# Pseudomonas putida ccoN-2 (Cytochrome c oxidase, cbb3-type, subunit I)

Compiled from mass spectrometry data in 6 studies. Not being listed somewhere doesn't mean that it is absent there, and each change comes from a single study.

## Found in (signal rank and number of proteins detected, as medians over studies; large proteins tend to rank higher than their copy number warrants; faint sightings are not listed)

cultured cells; rank 900 of 1700 (5 studies, 640 to 1200)

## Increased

engineered Pseudomonas putida KT2440 strain 2162 cells; fleQ deletion vs parent strain: 1.8× (n=4)
Pseudomonas putida KT2440 wild-type strain cultures; acetate vs glucose as carbon source: quantified only in WT acetate (n=3)

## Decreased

cells of engineered Pseudomonas putida KT2440 strains; evolved strain LSM1 vs parental strain JE3692, both in glucose minimal medium: 1.9× (n=4)
genome-reduced Pseudomonas putida KT2440 SEM1.4 cells grown on acetate minimal medium; acetate-evolved clone vs parental strain, both grown in 100 mM acetate: 1.6× (n=4)